**NCU00395 (mRNA processing protein), Neurospora crassa [Q7RYR5]**

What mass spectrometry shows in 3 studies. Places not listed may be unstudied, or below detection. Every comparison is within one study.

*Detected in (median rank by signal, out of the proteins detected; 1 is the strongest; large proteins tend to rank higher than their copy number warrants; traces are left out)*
cultured cells [rank 910 of 3200 (2 studies, 680 to 1100)]
conidia [rank 1100 of 3600 (1 study)]
mycelium [rank 1800 of 3600 (1 study)]